At4g30880 – Bifunctional inhibitor/lipid-transfer protein/seed storage 2S albumin superfamily protein in Arabidopsis thaliana

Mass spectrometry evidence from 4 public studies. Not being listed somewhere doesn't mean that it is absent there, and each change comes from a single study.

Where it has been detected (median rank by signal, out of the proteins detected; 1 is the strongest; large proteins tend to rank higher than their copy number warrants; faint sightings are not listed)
seed; no. 410 of 7800 (1 study)
dry seed; no. 270 of 2800 (1 study)

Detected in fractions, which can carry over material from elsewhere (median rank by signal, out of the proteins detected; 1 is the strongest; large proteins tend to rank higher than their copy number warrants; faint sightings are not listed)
germinating seed, heat-stable proteome; no. 57 of 490 (1 study)
seed, heat-stable proteome; no. 43 of 250 (1 study)
seed, polysomes; no. 830 of 5300 (1 study)
seed, monosomes; no. 1700 of 6300 (1 study)

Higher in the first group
seeds of Arabidopsis thaliana accession Cvi-0 vs seeds of Arabidopsis thaliana accession Col-0 | Cvi-0 vs Col-0, imbibed seeds, monosomal fraction | 2.7× (n=3)

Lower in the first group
seeds of Arabidopsis thaliana accession Col-0 | imbibed (48 h) vs after-ripened seeds, monosomal fraction | 9.2× (n=3)
seeds of Arabidopsis thaliana accession Cvi-0 | imbibed (48 h) vs after-ripened seeds, monosomal fraction | 3.8× (n=3)